wrk-1 (Wrapper/Rega-1/Klingon homolog) in Caenorhabditis elegans [Q5WRR1]

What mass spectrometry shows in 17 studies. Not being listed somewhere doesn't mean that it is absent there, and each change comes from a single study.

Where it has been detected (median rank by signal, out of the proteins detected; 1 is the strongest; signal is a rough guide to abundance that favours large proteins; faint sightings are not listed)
  whole animal | rank 1800 of 5500 (2 studies, 1400 to 2300)
  young adult | rank 1900 of 5200 (2 studies, 1500 to 2200)
  whole body | rank 2000 of 5100 (4 studies, 1600 to 2900)
  whole organism | rank 1900 of 4100 (6 studies, 1800 to 2900)
  adult worm | rank 1400 of 2100 (1 study)
  gonad | rank 1700 of 2700 (1 study)

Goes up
  single whole aged Caenorhabditis elegans worms; mobility class C vs mobility class A: quantified only in Class C (n=10)
  polysome fraction of Caenorhabditis elegans; GCN1 mutant vs wild type, young: 1.8-fold (n=3)

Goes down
  single whole adult Caenorhabditis elegans worms; adult day 10 vs adult day 1: 1.5-fold (n=10)